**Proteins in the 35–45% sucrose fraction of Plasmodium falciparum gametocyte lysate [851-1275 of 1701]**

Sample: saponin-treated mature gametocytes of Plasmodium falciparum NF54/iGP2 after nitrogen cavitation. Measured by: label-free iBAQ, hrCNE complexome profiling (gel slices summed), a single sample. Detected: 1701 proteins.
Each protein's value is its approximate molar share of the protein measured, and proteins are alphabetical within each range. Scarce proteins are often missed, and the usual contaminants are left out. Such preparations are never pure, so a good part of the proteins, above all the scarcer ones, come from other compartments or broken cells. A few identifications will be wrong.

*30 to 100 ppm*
Symbol	Protein id	Name
Adss	Q8IDF6	Adenylosuccinate synthetase
CAM	P62203	Calmodulin
CDPK4	Q8IBS5	Calcium-dependent protein kinase 4
GAK	Q8I1T1	GTP:AMP phosphotransferase
GBP130	Q8I6U8	Glycophorin-binding protein 130
GMPS	Q8IJR9	GMP synthase [glutamine-hydrolyzing]
LSM5	Q8IL38	U6 snRNA-associated Sm-like protein LSm5
MAL7P1.162	Q8IBG1	Dynein heavy chain-like protein 1
MyoA	Q8IDR3	Myosin-A
NMT	Q8ILW6	Glycylpeptide N-tetradecanoyltransferase
PF3D7_0103800	Q8I2A2	Actin-related protein
PF3D7_0109800	Q8I246	Phenylalanine--tRNA ligase
PF3D7_0111500	Q8I231	UMP-CMP kinase, putative
PF3D7_0112200	Q9U0N4	Multidrug resistance-associated protein 1
PF3D7_0207400	O96163	Serine repeat antigen 7
PF3D7_0207700	O96164	Serine repeat antigen 4
PF3D7_0213500	O96215	Tetratricopeptide repeat protein, putative
PF3D7_0215700	O96236	DNA-directed RNA polymerase subunit beta
PF3D7_0220000	O96275	Liver stage antigen 3
PF3D7_0303000	O77313	Vesicle-fusing ATPase
PF3D7_0305700	O97241	Ubiquitin-conjugating enzyme E2, putative
PF3D7_0307800	O77318	PDZ domain-containing protein
PF3D7_0309500	O77330	Asparagine synthetase [glutamine-hydrolyzing], putative
PF3D7_0310300	C0H469	Phosphoglycerate mutase, putative
PF3D7_0314100.1	A0A143ZX23	Vesicle transport v-SNARE protein, putative
PF3D7_0320100	O97323	Protein transport protein SEC22
PF3D7_0402100	Q8I205	PRESAN domain-containing protein
PF3D7_0404300	Q8I1Y6	RanBD1 domain-containing protein
PF3D7_0410600	Q9U0I2	Hsp70 nucleotide exchange factor FES1
PF3D7_0414600	Q8I1U2	Acylated pleckstrin-homology domain-containing protein, putative
PF3D7_0415400	Q8I1T3	Coatomer subunit zeta
PF3D7_0419500	Q8I1P2	Uncharacterized protein
PF3D7_0422700	Q8IFN9	Eukaryotic initiation factor 4A-III, putative
PF3D7_0502900	Q8I472	Tim10/DDP family zinc finger protein, putative
PF3D7_0505200	Q8I450	Actin-like protein, putative
PF3D7_0505800	Q8I444	Small ubiquitin-related modifier
PF3D7_0506000	Q8I442	Uncharacterized protein
PF3D7_0517700	Q8I3T1	Eukaryotic translation initiation factor 3 subunit B
PF3D7_0520200	Q8I3Q8	Mediator of RNA polymerase II transcription subunit 17, putative
PF3D7_0523400	Q8I3N0	DnaJ protein, putative
PF3D7_0523600	A0A5K1K8Q3	GINS subunit domain-containing protein
PF3D7_0528200	Q8I3I5	Eukaryotic translation initiation factor 3 subunit E
PF3D7_0602400	C6KSM4	Elongation factor G
PF3D7_0602500	C6KSM5	Geranylgeranyl transferase type-2 subunit beta
PF3D7_0604700	C6KSP5	Glyoxalase I-like protein GILP
PF3D7_0606900	C6KSR7	Glutaredoxin-like protein
PF3D7_0612100	C6KSW5	Eukaryotic translation initiation factor 3 subunit L
PF3D7_0613700	C6KSX9	Syntaxin-binding protein, putative
PF3D7_0622800	C6KT64	Leucine--tRNA ligase
PF3D7_0626600	C6KTA2	Uncharacterized protein
PF3D7_0627700	C6KTB3	Transportin
PF3D7_0702500	Q8IC42	Uncharacterized protein
PF3D7_0703100	Q8IC39	Cytosolic iron-sulfur assembly component 2, putative
PF3D7_0717000	A0A143ZVX7	Uncharacterized protein
PF3D7_0731800	C0H4Q4	Alpha/beta hydrolase, putative
PF3D7_0802900	C0H4R2	Uncharacterized protein
PF3D7_0808400	C0H4T1	Coatomer subunit epsilon, putative
PF3D7_0810000	Q8IAT5	Acyl-CoA binding protein, putative
PF3D7_0814600	Q8IAY3	Uncharacterized protein
PF3D7_0815600	Q8IAZ3	Eukaryotic translation initiation factor 3 subunit G
PF3D7_0816100	Q8IAZ8	Phosphopantothenoylcysteine decarboxylase, putative
PF3D7_0823800	Q8IB72	DnaJ protein, putative
PF3D7_0905000	Q8I399	Thioredoxin-like protein
PF3D7_0908300.2	A0A143ZZP8	DUF1084 domain-containing protein
PF3D7_0910100	C0H530	Exportin-7, putative
PF3D7_0910800	Q8I344	Cytosolic Fe-S cluster assembly factor NBP35, putative
PF3D7_0912900	Q8I323	26S proteasome regulatory subunit RPN8, putative
PF3D7_0918300	Q8I2X0	Eukaryotic translation initiation factor 3 subunit F, putative
PF3D7_0922200	Q7K6A4	S-adenosylmethionine synthase
PF3D7_0927300	Q8I2N6	Fumarate hydratase
PF3D7_0928900	Q8I2M1	Guanylate kinase
PF3D7_0931800	Q8I0U7	Proteasome subunit beta type-6, putative
PF3D7_0936800	Q8I2F2	PRESAN domain-containing protein
PF3D7_1002400.2	A0A143ZX28	Transformer-2 protein homolog beta, putative
PF3D7_1015200.3	A0A143ZZ50	Cysteine--tRNA ligase
PF3D7_1017300.1	C6S3C8	Golgi re-assembly stacking protein 1
PF3D7_1017900	Q8IJM0	26S proteasome regulatory subunit p55, putative
PF3D7_1019900	Q8IJK2	Autophagy-related protein
PF3D7_1024500	Q8IJG0	Uncharacterized protein
PF3D7_1027300	Q8IJD0	Peroxiredoxin
PF3D7_1029200	Q8IJB3	WD repeat-containing protein, putative
PF3D7_1033400	Q8IJ74	Haloacid dehalogenase-like hydrolase
PF3D7_1105300	Q8IIU9	Uncharacterized protein
PF3D7_1110500	Q8IIQ6	Vacuolar protein sorting-associated protein 35
PF3D7_1111900	Q8IIP4	Ubiquitinyl hydrolase 1
PF3D7_1113400	Q8IIM8	Ubiquitin domain-containing protein DSK2, putative
PF3D7_1122800	Q8IID5	Calcium-dependent protein kinase 6
PF3D7_1123400	Q8IIC9	Translation elongation factor EF-1, subunit alpha, putative
PF3D7_1124600	Q8IIB7	Ethanolamine kinase
PF3D7_1127300	Q8II90	tRNA (guanine-N(7)-)-methyltransferase
PF3D7_1128100	Q8II82	Prefoldin subunit 5, putative
PF3D7_1128200	Q8II81	Multiprotein-bridging factor 1, putative
PF3D7_1128300	Q8II80	ATP-dependent 6-phosphofructokinase
PF3D7_1129200	Q8II71	26S proteasome regulatory subunit RPN7, putative
PF3D7_1134500	Q8II19	GPI inositol-deacylase
PF3D7_1135400	Q8II11	Uncharacterized protein
PF3D7_1136300	Q8II01	Tudor staphylococcal nuclease
PF3D7_1145400	Q8IHR4	Dynamin-like protein
PF3D7_1147700	Q8IHP4	ATP synthase subunit delta, mitochondrial, putative
PF3D7_1202900	Q8I616	High mobility group protein B1
PF3D7_1203900	Q8I607	Ubiquitin-conjugating enzyme E2
PF3D7_1210100	Q8I5U8	Syntaxin, Qa-SNARE family
PF3D7_1211400	Q7KQK3	Heat shock protein DNAJ homologue Pfj4
PF3D7_1212700	Q8I5S6	Eukaryotic translation initiation factor 3 subunit A
PF3D7_1212800	Q8I5S5	Succinate dehydrogenase [ubiquinone] iron-sulfur subunit, mitochondrial
PF3D7_1216900	Q8I5N9	DNA-binding chaperone, putative
PF3D7_1225800	Q8I5F9	Ubiquitin-activating enzyme E1
PF3D7_1230700	Q8I5B3	Protein transport protein SEC13
PF3D7_1236000	Q8I563	Vesicle transport v-SNARE protein VTI1, putative
PF3D7_1236100	Q8I562	Clustered-asparagine-rich protein
PF3D7_1242800	Q8I501	Rab GDP dissociation inhibitor
PF3D7_1242900	Q8I500	Mitochondrial import inner membrane translocase subunit TIM13, putative
PF3D7_1244800	Q8I4Y3	Translation machinery-associated protein 46, putative
PF3D7_1303900	C0H597	Sld5 domain-containing protein
PF3D7_1306400	Q8IEQ1	26S protease regulatory subunit 10B, putative
PF3D7_1308200	Q8IEN3	Carbamoyl phosphate synthetase
PF3D7_1314500	Q8I6T5	Transmembrane emp24 domain-containing protein, putative
PF3D7_1320000	A0A5K1K8Q9	Golgi protein 1
PF3D7_1325000	Q8IE68	U6 snRNA-associated Sm-like protein LSm6, putative
PF3D7_1325100	Q8IE67	Phosphoribosylpyrophosphate synthetase
PF3D7_1330000.1	Q8IE26	PITH domain-containing protein, putative
PF3D7_1330600	Q8IE20	Elongation factor Tu
PF3D7_1333400	C0H5F2	AMMECR1 domain-containing protein
PF3D7_1336800	Q8IDW4	Nuclear movement protein, putative
PF3D7_1336900	Q8IDW3	Tryptophan--tRNA ligase
PF3D7_1342300	A0A5K1K972	Tetratricopeptide repeat protein, putative
PF3D7_1360900.1	C0H5J5	RNA-binding protein, putative
PF3D7_1361600	A0A5K1K994	Fe-S assembly protein IscX, putative
PF3D7_1367700	Q8ID31	Alanine--tRNA ligase
PF3D7_1403900	Q8IM55	Serine/threonine protein phosphatase CPPED1, putative
PF3D7_1405600	Q8IM38	Ribonucleoside-diphosphate reductase small chain, putative
PF3D7_1407500	Q8IM19	Multifunctional methyltransferase subunit TRM112, putative
PF3D7_1417800	Q8ILR7	DNA replication licensing factor MCM2
PF3D7_1427600	Q8ILI8	Magnesium transporter
PF3D7_1433300	Q8ILD0	Chromatin assembly factor 1 P55 subunit, putative
PF3D7_1437400	Q8IL92	Pantothenate kinase 2, putative
PF3D7_1438000	Q8IL87	Eukaryotic translation initiation factor 2A
PF3D7_1438600	Q8IL82	Uncharacterized protein
PF3D7_1445100	Q8IL22	Histidine--tRNA ligase
PF3D7_1448400	Q8IKY9	Ubiquitin-protein ligase, putative
PF3D7_1450900	Q8IKW7	Acetyl-CoA acetyltransferase, putative
PF3D7_1452300	Q8IKV3	Derlin
PF3D7_1459400	Q8IKN7	Uncharacterized protein
PF3D7_1461400	Q8IKL8	MORN repeat protein, putative
PF3D7_1461900	Q8IKL5	Valine--tRNA ligase
PF3D7_1472100	Q8IKB7	Protein YIPF
PF3D7_1472900	Q8IKA9	Dihydroorotase
PF3D7_1477300	Q8IK62	PRESAN domain-containing protein
PFC0225c	O97235	Elongation factor Ts, mitochondrial
PMRT1	Q8II12	Plasma membrane resident transporter 1
SERA6	Q9TY96	Serine-repeat antigen protein 6
SufC	Q8ILW0	Iron-sulfur cluster assembly protein SufC
TMK	Q8I4S1	Thymidylate kinase
ZIP1	C6KST8	Zinc transporter ZIP1
ZIPCO	Q8IJI1	Putative metal ion transporter ZIPCO

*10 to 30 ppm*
Gene	Protein id	Protein name
AAT1	C6KTD0	Putative amino acid transporter AAT1
CBP1	Q8I2D9	CX3CL1-binding protein 1
FEN1	Q7K734	Flap endonuclease 1
FP2A	Q8I6U4	Falcipain-2a
FVRT1	Q8I3M7	Divalent metal transporter 1
GST	Q8ILQ7	Glutathione S-transferase
HOP	Q8ILC1	Hsp70-Hsp90 organising protein
LytB	Q8I295	4-hydroxy-3-methylbut-2-enyl diphosphate reductase, apicoplast
NifU	Q8I2T9	NifU-like scaffold protein
PF12	C6KSX0	Merozoite surface protein P12
PF13_0023	Q8IER7	Probable DNA-directed RNA polymerase II subunit RPB11
PF3D7_0102500	Q8I2B4	Erythrocyte binding antigen-181
PF3D7_0104100	Q8I299	Putative iron transporter
PF3D7_0105400.1	Q8I287	Uncharacterized protein
PF3D7_0107000.1	Q8I272	Centrin-1
PF3D7_0201800	O96123	Knob associated heat shock protein 40
PF3D7_0202000	Q9TY99	Knob-associated histidine-rich protein
PF3D7_0202400	O96127	Translation-enhancing factor
PF3D7_0204100	Q9TY98	Sel1 repeat-containing protein, putative
PF3D7_0205600	O96151	Uncharacterized protein
PF3D7_0207000	Q7KWJ2	Merozoite surface protein 4
PF3D7_0207800	O96165	Serine repeat antigen 3
PF3D7_0208500	Q7KWJ1	Acyl carrier protein
PF3D7_0209400	C6S3B4	Sugar phosphate phosphatase
PF3D7_0212300	O96203	Eukaryotic peptide chain release factor subunit 1
PF3D7_0214100	O96221	Protein transport protein SEC31
PF3D7_0216400	O96243	Vacuolar protein sorting-associated protein 45
PF3D7_0304200	Q9NLB8	EH domain-containing protein
PF3D7_0310600.1	Q9NFE6	Eukaryotic translation initiation factor 3 subunit K
PF3D7_0311600	O77351	Dolichyl-diphosphooligosaccharide--protein glycosyltransferase subunit 1
PF3D7_0314300	O97275	Derlin
PF3D7_0319000	O77368	P-type ATPase, putative
PF3D7_0323800	O97306	Uncharacterized protein
PF3D7_0402000	Q8I206	PRESAN domain-containing protein
PF3D7_0403100	Q8I1Z9	Regulator of chromosome condensation, putative
PF3D7_0404700	Q8I1Y2	Dipeptidyl peptidase 1
PF3D7_0405900	Q8I1W9	Apical sushi protein
PF3D7_0406400	C0H490	Cytosolic glyoxalase II
PF3D7_0408700	Q9U0J9	Perforin-like protein 1
PF3D7_0413900	Q8I1U8	Ubiquitin carboxyl-terminal hydrolase
PF3D7_0415500	Q8I1T2	Nuclear cap-binding protein subunit 2
PF3D7_0418500	Q8I1Q2	Trafficking protein particle complex subunit
PF3D7_0419400	Q8I1P3	Oocyst capsule protein
PF3D7_0503300	Q8I468	Serine/arginine-rich splicing factor 12
PF3D7_0506900	Q8I433	Rhomboid-like protease
PF3D7_0508800	Q8I415	Single-stranded DNA-binding protein
PF3D7_0512200	Q8I3Y4	Glutathione synthetase
PF3D7_0513600	Q8I0W8	Deoxyribodipyrimidine photo-lyase, putative
PF3D7_0515300	Q8I3V5	Phosphatidylinositol 3-kinase
PF3D7_0515600	Q8I3V2	Uncharacterized protein
PF3D7_0520400	Q8I3Q6	Single-stranded DNA-binding protein, putative
PF3D7_0520800	A0A5K1K8L5	Uncharacterized protein
PF3D7_0526700	Q8I3J8	Uncharacterized protein
PF3D7_0526900	A0A5K1K8K6	Transmembrane emp24 domain-containing protein, putative
PF3D7_0528000	A0A5K1K941	Proteasome maturation factor UMP1, putative
PF3D7_0532300	Q8I3F1	PRESAN domain-containing protein
PF3D7_0602100	C6KSM1	ATP-dependent RNA helicase, putative
PF3D7_0603500	C6KSN3	Cation/H+ antiporter
PF3D7_0604500	C6KSP3	GYF domain-containing protein
PF3D7_0605100	C6KSP9	RNA-binding protein, putative
PF3D7_0606700	C6KSR5	Coatomer alpha subunit, putative
PF3D7_0607000	C6KSR8	Translation initiation factor IF-2, putative
PF3D7_0609800	C6KSU5	Palmitoyltransferase
PF3D7_0617200	C6KT13	Nuclear segregation protein
PF3D7_0619500	C6KT35	Acyl-CoA synthetase
PF3D7_0620400	C6KT44	Merozoite surface protein 10
PF3D7_0629100	C6KTC6	Nicotinate phosphoribosyltransferase
PF3D7_0631000	C6KTE5	Tetratricopeptide repeat protein, putative
PF3D7_0706400	C0H4L5	Ribosomal protein L37
PF3D7_0708900	Q8IC00	Protein SCO1, putative
PF3D7_0709100	Q8IBZ8	Cg1 protein
PF3D7_0709700	Q8IBZ2	Prodrug activation and resistance esterase
PF3D7_0710100	Q8IBY9	Uncharacterized protein
PF3D7_0711500	C0H4M6	Regulator of chromosome condensation, putative
PF3D7_0715600	Q8IBU4	GTP-binding translation elongation factor tu family protein, putative
PF3D7_0716300	Q8IBT7	CCAAT-box DNA binding protein subunit B
PF3D7_0718500	Q8IBR6	Prefoldin subunit 3
PF3D7_0719400	Q8IBQ8	Uncharacterized protein
PF3D7_0721400	Q8IBN7	Rhoptry protein, putative
PF3D7_0722400	Q8IBM9	Obg-like ATPase 1
PF3D7_0729000	C0H4Q0	Signal recognition particle subunit SRP9
PF3D7_0731500	Q8IBE8	Erythrocyte binding antigen-175
PF3D7_0801800	Q8IAL6	Mannose-6-phosphate isomerase
PF3D7_0802000	Q8IAM0	Glutamate dehydrogenase, putative
PF3D7_0805600	A0A143ZY93	PAP2-like protein, putative
PF3D7_0806500	Q8IAQ5	DnaJ protein, putative
PF3D7_0811100	Q8IAU6	Mitochondrial carrier protein, putative
PF3D7_0811400	C0H4U0	Non-canonical E2 ubiquitin-conjugating enzyme C-terminal domain-containing protein
PF3D7_0813500	Q8IAX1	PUB domain-containing protein, putative
PF3D7_0815500	Q8IAZ2	Uncharacterized protein
PF3D7_0817700	C0H4V4	Rhoptry neck protein 5
PF3D7_0818600	A0A143ZYA4	BEM46-like protein, putative
PF3D7_0820500	Q8IB40	Protein transport protein YIF1, putative
PF3D7_0821000	Q8IB44	Dynamin_N domain-containing protein
PF3D7_0821400	Q8IB48	Uncharacterized protein
PF3D7_0823100	C0H4X2	RWD domain-containing protein, putative
PF3D7_0830500	Q8IBD1	Sporozoite and liver stage tryptophan-rich protein, putative
PF3D7_0903600.1	A0A143ZVB6	Uncharacterized protein
PF3D7_0904500	Q8I3A4	Prefoldin subunit 4
PF3D7_0904900	Q8I3A0	Copper-transporting ATPase
PF3D7_0905900	Q8I390	Coatomer subunit beta
PF3D7_0907400	Q8I377	ATP-dependent protease ATPase subunit ClpY
PF3D7_0909300	Q8I359	Apoptosis-related protein
PF3D7_0910300	Q8I349	Uncharacterized protein
PF3D7_0913300	Q8I319	NAD(+) kinase
PF3D7_0914400	Q8I308	At4g15545-like C-terminal domain-containing protein
PF3D7_0916700	Q8I2Y5	RNA-binding protein musashi, putative
PF3D7_0922900	Q8I2S7	3-oxoacyl-[acyl-carrier-protein] reductase
PF3D7_0923000	Q8I2S6	DNA-directed RNA polymerase II subunit RPB3, putative
PF3D7_0923200	C0H553	Nitric oxide synthase, putative
PF3D7_0925700	Q7K6A1	Histone deacetylase
PF3D7_0927900	Q8I2N0	Phosphatidylserine decarboxylase proenzyme
PF3D7_0929200	C0H570	RNA-binding protein, putative
PF3D7_0935800	Q8I2G2	Cytoadherence linked asexual protein 9
PF3D7_1002100	Q8IK15	EMP1-trafficking protein
PF3D7_1002700	Q8IK09	Uncharacterized protein
PF3D7_1008800	Q8IJV7	Nucleolar protein 5, putative
PF3D7_1011700	Q8IJS8	UV excision repair protein RAD23
PF3D7_1011800	Q8IJS7	PRE-binding protein
PF3D7_1012200	Q8IJS3	Rhoptry associated adhesin
PF3D7_1012500	Q8IJS0	Phosphoglucomutase, putative
PF3D7_1015800	Q8IJN8	Ribonucleoside-diphosphate reductase small chain, putative
PF3D7_1016400	Q8IJN3	Serine/threonine protein kinase, FIKK family
PF3D7_1017000	Q7KQL4	DNA polymerase
PF3D7_1017500	Q8IJM4	Myosin essential light chain ELC
PF3D7_1018300	C6S3D0	Peptidase, putative
PF3D7_1021300	Q8IJJ0	Apicoplast integral membrane protein, putative
PF3D7_1024300	Q8IJG2	ATP synthase-associated protein, putative
PF3D7_1028200	Q8IJC2	RING zinc finger protein, putative
PF3D7_1030900	Q8IJ96	Ookinete surface protein P28
PF3D7_1035700	Q8IJ52	Duffy binding-like merozoite surface protein
PF3D7_1036900	A0A143ZYL5	Uncharacterized protein
PF3D7_1103800	Q8IIW4	CCR4-NOT transcription complex subunit 1, putative
PF3D7_1105600	Q8IIU7	Translocon component PTEX88
PF3D7_1108800	Q8IIR5	Uncharacterized protein
PF3D7_1110700	A0A143ZXR3	Actin-like protein, putative
PF3D7_1113700	Q8IIM5	Glyoxalase I
PF3D7_1115900	Q8IIK6	Palmitoyltransferase
PF3D7_1120500	Q8IIG2	tRNA nucleotidyltransferase, putative
PF3D7_1121100	Q8IIF6	Uncharacterized protein
PF3D7_1122100	Q8IIE5	GPI transamidase component GPI16, putative
PF3D7_1126900	Q8II94	Sm protein F
PF3D7_1127100	Q8II92	Deoxyuridine 5-triphosphate nucleotidohydrolase
PF3D7_1132900	Q8II35	Glycine cleavage system H protein
PF3D7_1137400	Q8IHZ1	UVB-resistance protein UVR8 homologue
PF3D7_1143200	Q8IHT4	DnaJ protein, putative
PF3D7_1143400	Q8IHT2	Eukaryotic translation initiation factor 4C
PF3D7_1145100	Q8IHR6	Coatomer subunit gamma
PF3D7_1149100.2	A0A144A0F5	Uncharacterized protein
PF3D7_1201700	Q8I628	Uncharacterized protein
PF3D7_1203200	Q8I613	Signal recognition particle 14 kDa protein
PF3D7_1203400	Q8I611	Major facilitator superfamily domain-containing protein, putative
PF3D7_1207500	Q8I5X0	RNA-binding protein, putative
PF3D7_1210300	Q8I5U6	Proteasome assembly chaperone 4
PF3D7_1211700	Q8I5T4	DNA helicase
PF3D7_1215400	Q8I5Q2	Uncharacterized protein
PF3D7_1216700	Q8I5P0	Perforin-like protein 2
PF3D7_1220600	Q8I5K7	Uncharacterized protein
PF3D7_1220900	Q8I5K4	Heterochromatin protein 1
PF3D7_1221200	Q8I5K1	Uncharacterized protein
PF3D7_1223400	Q8I5I3	Phospholipid-transporting ATPase, putative
PF3D7_1224000	Q8I5H7	GTP cyclohydrolase 1
PF3D7_1224100	Q8I5H6	Uncharacterized protein
PF3D7_1230800	Q8I5B2	Pre-mRNA-splicing regulator, putative
PF3D7_1234900	Q8I573	CHCH domain-containing protein
PF3D7_1235200	Q8I570	H(+)-exporting diphosphatase
PF3D7_1239600	Q8I527	Hydroxyethylthiazole kinase
PF3D7_1240000	Q8I523	3-hydroxyisobutyryl-coenzyme A hydrolase, putative
PF3D7_1245100	Q8I4Y0	Kinesin-13, putative
PF3D7_1245900	Q8I4X3	Ankyrin-repeat protein, putative
PF3D7_1247800	Q8I0V1	Dipeptidyl peptidase 1
PF3D7_1249800	Q8I4T6	THO complex subunit 2, putative
PF3D7_1251200	Q8I4S2	Coronin
PF3D7_1304100	Q8IES4	DNA ligase
PF3D7_1304300	Q8IES2	Uncharacterized protein
PF3D7_1308300	Q8IEN2	40S ribosomal protein S27
PF3D7_1310700	Q8IEK9	RNA-binding protein, putative
PF3D7_1312700	Q8IEJ5	Uncharacterized protein
PF3D7_1313700	Q8IEH6	Maf-like protein, putative
PF3D7_1313900	C0H5B4	Ankyrin-repeat protein, putative
PF3D7_1314400	Q8IEH0	Uncharacterized protein
PF3D7_1315900	A0A5K1K8Q1	Exportin-T
PF3D7_1317100	Q8IEE5	DNA helicase
PF3D7_1319000	Q8IEC6	Uncharacterized protein
PF3D7_1319300	Q8IEC3	tRNA (Guanine(26)-N(2))-dimethyltransferase, putative
PF3D7_1321800	Q8IE98	Vesicle transport protein
PF3D7_1324600	Q8IE71	Uncharacterized protein
PF3D7_1325600	Q8IE63	Mitochondrial fission 1 protein
PF3D7_1333800	A0A5K1K8U1	Voldacs domain-containing protein, putative
PF3D7_1335000	Q8IDX9	MSP7-like protein
PF3D7_1338000	C0H5F8	LMBR1 domain-containing protein, putative
PF3D7_1340600	A0A5K1K8J0	RNA lariat debranching enzyme, putative
PF3D7_1346400	C0H5H6	VPS13 domain-containing protein, putative
PF3D7_1347700	Q8IDM2	Ethanolamine-phosphate cytidylyltransferase
PF3D7_1349100	Q8IDK8	Nucleoside diphosphate hydrolase, putative
PF3D7_1349700	Q8IDK2	Peptidase, putative
PF3D7_1351800.1	A0A143ZVD1	Glutaredoxin domain-containing protein
PF3D7_1355100	Q8IDF0	DNA replication licensing factor MCM6
PF3D7_1355500	Q8IDE7	Protein-serine/threonine phosphatase
PF3D7_1355600	Q8IDE6	PhIL1 interacting protein PIP1
PF3D7_1357900	Q8IDC6	Pyrroline-5-carboxylate reductase, putative
PF3D7_1364800	Q8ID59	DNA-directed RNA polymerases I, II, and III subunit RPABC1, putative
PF3D7_1365400	Q8ID54	Ubiquitin-activating enzyme
PF3D7_1365500	Q8I6T0	Aminomethyltransferase, mitochondrial, putative
PF3D7_1367500	Q8ID33	NADH-cytochrome b5 reductase, putative
PF3D7_1368200	Q8I6Z4	ABC transporter E family member 1, putative
PF3D7_1368900	A0A5K1K9A4	Arabinogalactan protein
PF3D7_1369000	C0H5L4	Glycosylphosphatidylinositol anchor attachment 1 protein, putative
PF3D7_1402500	Q8IM64	Ribosomal protein S27a, putative
PF3D7_1404700	Q8IM47	Cysteine-rich small secreted protein CSS, putative
PF3D7_1405700	Q8IM37	RING zinc finger protein, putative
PF3D7_1409300	Q8IM03	DNA damage-inducible protein 1, putative
PF3D7_1410200	Q8ILZ3	CTP synthase
PF3D7_1411100.1	Q8ILY4	Uncharacterized protein
PF3D7_1414000	Q8ILV5	26S proteasome regulatory subunit RPN13, putative
PF3D7_1416900	Q8ILS7	Prefoldin subunit 2, putative
PF3D7_1420400	Q8ILP6	Glycine--tRNA ligase
PF3D7_1420600	Q8ILP4	Pantothenate kinase 1, putative
PF3D7_1421900	Q8ILN2	Copper transport protein
PF3D7_1422500	Q8ILM8	ERAD-associated E3 ubiquitin-protein ligase HRD1
PF3D7_1422700	Q8ILM6	Glutamic acid-rich protein
PF3D7_1423700	Q8ILL5	NTF2 domain-containing protein
PF3D7_1426700	Q8ILJ7	Phosphoenolpyruvate carboxylase
PF3D7_1429800	Q8ILG6	Coatomer subunit beta, putative
PF3D7_1432800	Q8ILD4	HP12 protein homolog, putative
PF3D7_1434600	Q8ILB8	Methionine aminopeptidase 2
PF3D7_1436900	Q8IL97	Bis(5-adenosyl)-triphosphatase
PF3D7_1446600	Q8IL07	Centrin-2
PF3D7_1450400	Q8IKX2	Zinc finger protein, putative
PF3D7_1451700	Q8IKV9	Calcineurin subunit B
PF3D7_1452000	Q8IKV6	Rhoptry neck protein 2
PF3D7_1452500	Q8IKV1	Syntaxin-6, putative
PF3D7_1455900	C6S3J5	Polyprenol reductase
PF3D7_1456500	Q8IKR4	SCD domain-containing protein
PF3D7_1456900	Q8IKR0	Uncharacterized protein
PF3D7_1458700	Q8IKP4	Exonuclease V, mitochondrial, putative
PF3D7_1458900	Q8IKP2	Golgi apparatus membrane protein TVP23 homolog
PF3D7_1459000	Q8IKP1	ATP-dependent RNA helicase DBP5
PF3D7_1464900	Q8IKI9	ATP-dependent zinc metalloprotease FTSH, putative
PF3D7_1466900	Q8IKG8	Rhoptry protein
PF3D7_1469100	Q8IKE6	SNARE protein
PF3D7_1469200	Q8IKE5	Shewanella-like protein phosphatase 1, putative
PF3D7_1470700	Q8IKD1	Asparagine-rich protein
PF3D7_1472300	Q8IKB5	Intimal thickness related receptor IRP domain-containing protein
PF41	Q8I1Y0	Merozoite surface protein P41
PFD6	Q8I3Y6	Probable prefoldin subunit 6
PFE0570w	Q8I3Z1	MATH and LRR domain-containing protein PFE0570w
PFE1050w	P50250	Adenosylhomocysteinase
proRS	Q8I5R7	Proline--tRNA ligase
PTP7	O97336	EMP1 trafficking protein-7
RAB5b	Q76NM7	Ras-related protein Rab-5B
SUB2	Q8IHZ5	Subtilisin-like protease 2
TCTP	Q8I3Z5	Translationally-controlled tumor protein homolog
UCH54	Q8IIJ6	Ubiquitin carboxyl-terminal hydrolase UCH54

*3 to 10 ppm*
Gene	Accession	Description
PF3D7_0112000	Q8I226	TatD-like deoxyribonuclease
PF3D7_0410900	Q9U0H9	Uncharacterized protein
PF3D7_0411900	Q9U0H1	DNA polymerase
PF3D7_0505500	Q8I447	DNA mismatch repair protein
PF3D7_0621100	C6KT49	Uncharacterized protein
PF3D7_0705400	Q8IC16	DNA helicase
PF3D7_0807800	Q8IAR6	26S proteasome regulatory subunit RPN10, putative
PF3D7_0826500	C0H4Y0	Ubiquitin conjugation factor E4 B, putative
PF3D7_0919700	Q8I2V6	Pyridoxal phosphate homeostasis protein
PF3D7_1001900	Q8IK17	Pv-fam-h protein
PF3D7_1027700.1	Q8IJC7	Centrin-3
PF3D7_1113100	Q8IIN1	Protein tyrosine phosphatase
PF3D7_1113800	Q8IIM4	Uncharacterized protein
PF3D7_1226900	Q8I5E9	Parasitophorous vacuolar protein 2
PF3D7_1409000	Q8IM06	WD repeat-containing protein, putative
PF3D7_1445900	Q8IL13	ATP-dependent RNA helicase DDX5, putative